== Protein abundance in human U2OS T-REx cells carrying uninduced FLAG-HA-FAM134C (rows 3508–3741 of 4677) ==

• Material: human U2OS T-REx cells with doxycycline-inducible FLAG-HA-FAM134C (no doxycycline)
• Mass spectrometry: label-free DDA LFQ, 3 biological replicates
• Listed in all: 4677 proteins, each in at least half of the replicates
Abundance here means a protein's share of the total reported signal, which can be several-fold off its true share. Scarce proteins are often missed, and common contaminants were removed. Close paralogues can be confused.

3508. Mitofusin-1 (MFN1): 8.5 ppm
3509. S-phase kinase-associated protein 2 (SKP2): 8.5 ppm
3510. Death-associated protein 1 (DAP): 8.5 ppm
3511. Dedicator of cytokinesis protein 1 (DOCK1): 8.5 ppm
3512. Legumain (LGMN): 8.5 ppm
3513. Endoplasmic reticulum protein SC65 (P3H4): 8.5 ppm
3514. tRNA (adenine(58)-N(1))-methyltransferase, mitochondrial (TRMT61B): 8.5 ppm
3515. Docking protein 1 (DOK1): 8.5 ppm
3516. Myotubularin-related protein 12 (MTMR12): 8.5 ppm
3517. Double-stranded RNA-binding protein Staufen homolog 2 (STAU2): 8.4 ppm
3518. Selenocysteine lyase (SCLY): 8.4 ppm
3519. Melanoma antigen preferentially expressed in tumors (PRAME): 8.4 ppm
3520. Protein Njmu-R1 (C17orf75): 8.4 ppm
3521. Centrosomal protein of 78 kDa (CEP78): 8.4 ppm
3522. Mitogen-activated protein kinase kinase kinase 4 (MAP3K4): 8.4 ppm
3523. Ubiquitin-conjugating enzyme E2 variant 3 (UEVLD): 8.4 ppm
3524. 3-ketodihydrosphingosine reductase (KDSR): 8.4 ppm
3525. Large ribosomal subunit protein bL32m (MRPL32): 8.4 ppm
3526. Inactive tyrosine-protein kinase 7 (PTK7): 8.4 ppm
3527. REST corepressor 1 (RCOR1): 8.4 ppm
3528. Cyclin-A2 (CCNA2): 8.4 ppm
3529. Proline-rich protein PRCC (PRCC): 8.3 ppm
3530. Beta-arrestin-1 (ARRB1): 8.3 ppm
3531. Serine/threonine-protein kinase 3 (STK3): 8.3 ppm
3532. E3 ubiquitin-protein ligase CBL (CBL): 8.3 ppm
3533. Survival motor neuron protein (SMN1): 8.3 ppm
3534. Interferon-induced 35 kDa protein (IFI35): 8.3 ppm
3535. Elongator complex protein 5 (ELP5): 8.3 ppm
3536. Ras-related protein Rab-22A (RAB22A): 8.3 ppm
3537. NBAS subunit of NRZ tethering complex (NBAS): 8.3 ppm
3538. Translocation protein SEC62 (SEC62): 8.3 ppm
3539. Katanin p80 WD40 repeat-containing subunit B1 (KATNB1): 8.3 ppm
3540. Phospholysine phosphohistidine inorganic pyrophosphate phosphatase (LHPP): 8.2 ppm
3541. Denticleless protein homolog (DTL): 8.2 ppm
3542. Cell division cycle protein 23 homolog (CDC23): 8.2 ppm
3543. Transcription termination factor 2 (TTF2): 8.2 ppm
3544. Protein PAXX (PAXX): 8.2 ppm
3545. Isoaspartyl peptidase/L-asparaginase (ASRGL1): 8.2 ppm
3546. Serine protease FAM111B (FAM111B): 8.2 ppm
3547. Ankyrin repeat domain-containing protein 13A (ANKRD13A): 8.2 ppm
3548. Sterile alpha motif domain-containing protein 9 (SAMD9): 8.2 ppm
3549. Cyclin-F (CCNF): 8.2 ppm
3550. Serine/threonine-protein phosphatase 2A 56 kDa regulatory subunit gamma isoform (PPP2R5C): 8.2 ppm
3551. Necdin (NDN): 8.2 ppm
3552. Cytochrome c oxidase subunit 6B1 (COX6B1): 8.1 ppm
3553. NAD kinase 2, mitochondrial (NADK2): 8.1 ppm
3554. Ankyrin repeat and LEM domain-containing protein 2 (ANKLE2): 8.1 ppm
3555. Protein 4.1 (EPB41): 8.1 ppm
3556. Inositol hexakisphosphate and diphosphoinositol-pentakisphosphate kinase 2 (PPIP5K2): 8.1 ppm
3557. Prostate tumor-overexpressed gene 1 protein (PTOV1): 8.1 ppm
3558. StAR-related lipid transfer protein 4 (STARD4): 8.1 ppm
3559. ADP-dependent glucokinase (ADPGK): 8.1 ppm
3560. Cyclin-dependent kinase inhibitor 3 (CDKN3): 8.1 ppm
3561. 2-hydroxyacylsphingosine 1-beta-galactosyltransferase (UGT8): 8.1 ppm
3562. Mitochondrial inner membrane protein OXA1L (OXA1L): 8.1 ppm
3563. Beta-2-syntrophin (SNTB2): 8.1 ppm
3564. Mannose-6-phosphate isomerase (MPI): 8.1 ppm
3565. Ribosomal oxygenase 2 (RIOX2): 8 ppm
3566. 5'-deoxynucleotidase HDDC2 (HDDC2): 8 ppm
3567. X antigen family member 1 (XAGE1A): 8 ppm
3568. Lysophospholipase-like protein 1 (LYPLAL1): 8 ppm
3569. Alpha-tocopherol transfer protein-like (TTPAL): 8 ppm
3570. RNA-binding motif, single-stranded-interacting protein 1 (RBMS1): 8 ppm
3571. Cell cycle control protein 50A (TMEM30A/TMEM30B): 8 ppm
3572. Protein TANC1 (TANC1): 8 ppm
3573. MAP7 domain-containing protein 2 (MAP7D2): 7.9 ppm
3574. Anoctamin-10 (ANO10): 7.9 ppm
3575. Beta-1,4-galactosyltransferase 1 (B4GALT1): 7.9 ppm
3576. Transmembrane emp24 domain-containing protein 2 (TMED2): 7.9 ppm
3577. OTU domain-containing protein 4 (OTUD4): 7.9 ppm
3578. Anoctamin-6 (ANO6): 7.9 ppm
3579. Protein prenyltransferase alpha subunit repeat-containing protein 1 (PTAR1): 7.9 ppm
3580. Bridging integrator 3 (BIN3): 7.9 ppm
3581. Melanoma inhibitory activity protein 2 (MIA2): 7.9 ppm
3582. DNA-directed RNA polymerase, mitochondrial (POLRMT): 7.9 ppm
3583. RNA cytidine acetyltransferase (NAT10): 7.9 ppm
3584. Leucine-rich repeat-containing protein 7 (LRRC7): 7.8 ppm
3585. Leucine zipper protein 1 (LUZP1): 7.8 ppm
3586. PRA1 family protein 2 (PRAF2): 7.8 ppm
3587. Guanine nucleotide exchange factor MSS4 (RABIF): 7.8 ppm
3588. HEAT repeat-containing protein 1 (HEATR1): 7.8 ppm
3589. Dolichyl-phosphate beta-glucosyltransferase (ALG5): 7.8 ppm
3590. DDB1- and CUL4-associated factor 13 (DCAF13): 7.8 ppm
3591. Ubiquitin-associated domain-containing protein 1 (UBAC1): 7.8 ppm
3592. Diacylglycerol kinase alpha (DGKA): 7.8 ppm
3593. Late secretory pathway protein AVL9 homolog (AVL9): 7.8 ppm
3594. HIRA-interacting protein 3 (HIRIP3): 7.8 ppm
3595. Glucose-induced degradation protein 8 homolog (GID8): 7.7 ppm
3596. Tax1-binding protein 3 (TAX1BP3): 7.7 ppm
3597. Caveolin-1 (CAV1): 7.7 ppm
3598. Prostaglandin reductase 3 (PTGR3): 7.7 ppm
3599. Ribosome-releasing factor 2, mitochondrial (GFM2): 7.7 ppm
3600. Acid ceramidase (ASAH1): 7.7 ppm
3601. Ran-binding protein 9 (RANBP9): 7.7 ppm
3602. Zinc finger MIZ domain-containing protein 1 (ZMIZ1): 7.7 ppm
3603. Antigen peptide transporter 1 (TAP1): 7.7 ppm
3604. Protein Smaug homolog 1 (SAMD4A): 7.7 ppm
3605. High affinity cationic amino acid transporter 1 (SLC7A1): 7.7 ppm
3606. Secernin-3 (SCRN3): 7.7 ppm
3607. Large ribosomal subunit protein mL51 (MRPL51): 7.7 ppm
3608. Transcriptional repressor p66-alpha (GATAD2A): 7.7 ppm
3609. RILP-like protein 1 (RILPL1): 7.7 ppm
3610. Branched-chain alpha-ketoacid dehydrogenase kinase (BCKDK): 7.6 ppm
3611. MKI67 FHA domain-interacting nucleolar phosphoprotein (NIFK): 7.6 ppm
3612. Transcription elongation factor A protein-like 2 (TCEAL2): 7.6 ppm
3613. Dedicator of cytokinesis protein 5 (DOCK5): 7.6 ppm
3614. EKC/KEOPS complex subunit GON7 (GON7): 7.6 ppm
3615. Girdin (CCDC88A): 7.6 ppm
3616. G1/S-specific cyclin-D2 (CCND2): 7.6 ppm
3617. Protein FAM118B (FAM118B): 7.6 ppm
3618. E3 ubiquitin-protein ligase RNF14 (RNF14): 7.6 ppm
3619. Membrane cofactor protein (CD46): 7.6 ppm
3620. 3-oxoacyl-[acyl-carrier-protein] synthase, mitochondrial (OXSM): 7.6 ppm
3621. DnaJ homolog subfamily C member 21 (DNAJC21): 7.6 ppm
3622. Cyclin-dependent kinase 16 (CDK16): 7.6 ppm
3623. Alternative protein MKKS (MKKS): 7.6 ppm
3624. Large ribosomal subunit protein eL42 (RPL36A): 7.5 ppm
3625. ATP-binding cassette sub-family B member 10, mitochondrial (ABCB10): 7.5 ppm
3626. NADH dehydrogenase [ubiquinone] 1 beta subcomplex subunit 9 (NDUFB9): 7.5 ppm
3627. Lysosomal acid lipase/cholesteryl ester hydrolase (LIPA): 7.5 ppm
3628. Medium-chain acyl-CoA ligase ACSF2, mitochondrial (ACSF2): 7.5 ppm
3629. Inhibitor of nuclear factor kappa-B kinase subunit alpha (CHUK): 7.5 ppm
3630. ATP synthase mitochondrial F1 complex assembly factor 2 (ATPAF2): 7.5 ppm
3631. Transcription factor Sp1 (SP1): 7.5 ppm
3632. Talin-2 (TLN2): 7.5 ppm
3633. Cornulin (CRNN): 7.5 ppm
3634. Transmembrane protein 33 (TMEM33): 7.5 ppm
3635. WASH complex subunit 3 (WASHC3): 7.5 ppm
3636. Eukaryotic translation initiation factor 4E-binding protein 1 (EIF4EBP1): 7.5 ppm
3637. Cytochrome c oxidase assembly factor 3 homolog, mitochondrial (COA3): 7.5 ppm
3638. Inactive ubiquitin thioesterase OTULINL (OTULINL): 7.5 ppm, seen in 2 of 3
3639. Cytochrome c oxidase assembly protein COX16 homolog, mitochondrial (SYNJ2BP-COX16): 7.4 ppm
3640. M-phase inducer phosphatase 3 (CDC25C): 7.4 ppm
3641. Protein SLFN14 (SLFN14): 7.4 ppm
3642. Tubulin beta-4A chain (TUBB4A): 7.4 ppm
3643. Unconventional myosin-Ie (MYO1E): 7.4 ppm
3644. RNA-binding protein 7 (RBM7): 7.4 ppm
3645. Trafficking protein particle complex subunit 13 (TRAPPC13): 7.4 ppm
3646. Serine/threonine-protein kinase 10 (STK10): 7.4 ppm
3647. Adenosine 5'-monophosphoramidase HINT3 (HINT3): 7.4 ppm
3648. Cytoplasmic 60S subunit biogenesis factor ZNF622 (ZNF622): 7.4 ppm
3649. Galactose-1-phosphate uridylyltransferase (GALT): 7.4 ppm
3650. Ubiquitin carboxyl-terminal hydrolase 32 (USP32): 7.4 ppm
3651. ADP-ribosylation factor 5 (ARF5): 7.4 ppm
3652. BSD domain-containing protein 1 (BSDC1): 7.4 ppm
3653. RNA polymerase II subunit A C-terminal domain phosphatase SSU72 (SSU72): 7.4 ppm
3654. KICSTOR subunit 2 (KICS2): 7.3 ppm
3655. Serine/threonine-protein kinase N1 (PKN1): 7.3 ppm
3656. Beta-glucuronidase (GUSB): 7.3 ppm
3657. Kinesin light chain 4 (KLC4): 7.3 ppm
3658. Unconventional prefoldin RPB5 interactor 1 (URI1): 7.3 ppm
3659. Nuclear mitotic apparatus protein 1 (NUMA1): 7.3 ppm
3660. TNFAIP3-interacting protein 1 (TNIP1): 7.3 ppm
3661. Syntaxin-5 (STX5): 7.3 ppm
3662. Glutathione-specific gamma-glutamylcyclotransferase 2 (CHAC2): 7.2 ppm
3663. Nuclear respiratory factor 1 (NRF1): 7.2 ppm
3664. Transcription initiation factor TFIID subunit 2 (TAF2): 7.2 ppm
3665. Monoglyceride lipase (MGLL): 7.2 ppm
3666. Proteasome subunit beta type-9 (PSMB9): 7.2 ppm
3667. Trafficking protein particle complex subunit 8 (TRAPPC8): 7.2 ppm
3668. Basement membrane-specific heparan sulfate proteoglycan core protein (HSPG2): 7.2 ppm
3669. CCR4-NOT transcription complex subunit 7 (CNOT7): 7.2 ppm
3670. mRNA-capping enzyme (RNGTT): 7.2 ppm, seen in 2 of 3
3671. Tumor suppressor candidate 2 (TUSC2): 7.1 ppm
3672. Alpha-aminoadipic semialdehyde synthase, mitochondrial (AASS): 7.1 ppm
3673. F-box only protein 30 (FBXO30): 7.1 ppm
3674. tRNA (cytidine(32)/guanosine(34)-2'-O)-methyltransferase (FTSJ1): 7.1 ppm
3675. E3 ubiquitin-protein ligase PPP1R11 (PPP1R11): 7.1 ppm
3676. Zinc finger protein 438 (ZNF438): 7.1 ppm
3677. Paraneoplastic antigen Ma2 (PNMA2): 7.1 ppm
3678. Very long chain fatty acid elongase 5 (ELOVL5): 7.1 ppm
3679. Leucine-rich repeat protein SHOC-2 (SHOC2): 7.1 ppm
3680. Acylglycerol kinase, mitochondrial (AGK): 7.1 ppm
3681. Collagen alpha-2(IV) chain (COL4A2): 7.1 ppm
3682. Occludin (OCLN): 7.1 ppm
3683. Sorting nexin-9 (SNX9): 7.1 ppm
3684. Nuclear pore complex protein Nup153 (NUP153): 7.1 ppm
3685. Gamma-aminobutyric acid receptor-associated protein (GABARAP): 7.1 ppm
3686. Proline-serine-threonine phosphatase-interacting protein 2 (PSTPIP2): 7 ppm
3687. Anthrax toxin receptor 1 (ANTXR1): 7 ppm
3688. Mixed lineage kinase domain-like protein (MLKL): 7 ppm
3689. Protoporphyrinogen oxidase (PPOX): 7 ppm
3690. Spindle assembly abnormal protein 6 homolog (SASS6): 7 ppm
3691. Ran-binding protein 6 (RANBP6): 7 ppm
3692. Protein arginine methyltransferase NDUFAF7, mitochondrial (NDUFAF7): 7 ppm
3693. Conserved oligomeric Golgi complex subunit 2 (COG2): 7 ppm
3694. Acyl-coenzyme A thioesterase 13 (ACOT13): 7 ppm
3695. Mitochondrial import inner membrane translocase subunit Tim21 (TIMM21): 7 ppm
3696. F-box only protein 3 (FBXO3): 7 ppm
3697. Transmembrane emp24 domain-containing protein 1 (TMED1): 7 ppm
3698. Conserved oligomeric Golgi complex subunit 5 (COG5): 6.9 ppm
3699. pre-mRNA 3' end processing protein WDR33 (WDR33): 6.9 ppm
3700. OTU domain-containing protein 5 (OTUD5): 6.9 ppm
3701. Nucleic acid dioxygenase ALKBH1 (ALKBH1): 6.9 ppm
3702. E3 ubiquitin-protein ligase RNF126 (RNF126): 6.9 ppm
3703. Trafficking protein particle complex subunit 2-like protein (TRAPPC2L): 6.9 ppm
3704. Splicing regulatory glutamine/lysine-rich protein 1 (SREK1): 6.8 ppm
3705. Calmodulin-regulated spectrin-associated protein 2 (CAMSAP2): 6.8 ppm
3706. CDGSH iron-sulfur domain-containing protein 3, mitochondrial (CISD3): 6.8 ppm
3707. Phosphoinositide 3-kinase regulatory subunit 4 (PIK3R4): 6.8 ppm
3708. Protein PALS1 (PALS1): 6.8 ppm
3709. Tissue factor (F3): 6.8 ppm
3710. Disabled homolog 2 (DAB2): 6.8 ppm
3711. Chromodomain-helicase-DNA-binding protein 8 (CHD8): 6.8 ppm
3712. GATOR2 complex protein WDR59 (WDR59): 6.8 ppm
3713. Chitinase domain-containing protein 1 (CHID1): 6.8 ppm
3714. Phosphatidylinositol 4,5-bisphosphate 3-kinase catalytic subunit delta isoform (PIK3CD): 6.8 ppm, seen in 2 of 3
3715. NAD-dependent protein deacetylase sirtuin-1 (SIRT1): 6.8 ppm
3716. Histone acetyltransferase p300 (EP300): 6.8 ppm
3717. BRCA1-associated protein (BRAP): 6.8 ppm
3718. Ras GTPase-activating protein nGAP (RASAL2): 6.8 ppm
3719. Small ribosomal subunit protein uS11m (MRPS11): 6.8 ppm
3720. Disintegrin and metalloproteinase domain-containing protein 17 (ADAM17): 6.7 ppm
3721. Guanylate kinase (GUK1): 6.7 ppm
3722. Protein GPR107 (GPR107): 6.7 ppm
3723. D-beta-hydroxybutyrate dehydrogenase, mitochondrial (BDH1): 6.7 ppm
3724. Exocyst complex component 3 (EXOC3): 6.7 ppm
3725. Sperm-associated antigen 1 (SPAG1): 6.7 ppm
3726. CD70 antigen (CD70): 6.7 ppm
3727. WD repeat-containing protein 44 (WDR44): 6.7 ppm
3728. Phosphatidylinositol-3,5-bisphosphate 3-phosphatase MTMR2 (MTMR2): 6.6 ppm
3729. Trafficking protein particle complex subunit 6B (TRAPPC6B): 6.6 ppm
3730. Pleckstrin homology-like domain family A member 3 (PHLDA3): 6.6 ppm
3731. Phosphatidylinositol 5-phosphate 4-kinase type-2 beta (PIP4K2B): 6.6 ppm
3732. ATP-dependent RNA helicase DDX55 (DDX55): 6.6 ppm
3733. 12S rRNA N(4)-cytidine methyltransferase METTL15 (METTL15): 6.6 ppm
3734. Protein ENL (MLLT1): 6.6 ppm
3735. ER membrane protein complex subunit 10 (EMC10): 6.6 ppm
3736. Abl interactor 2 (ABI2): 6.6 ppm
3737. Vesicle transport protein SEC20 (BNIP1): 6.6 ppm
3738. Cytosolic iron-sulfur assembly component 3 (CIAO3): 6.6 ppm
3739. Tyrosyl-DNA phosphodiesterase 2 (TDP2): 6.6 ppm
3740. Integrator complex subunit 1 (INTS1): 6.5 ppm
3741. Serine/threonine-protein phosphatase 6 regulatory ankyrin repeat subunit A (ANKRD28): 6.5 ppm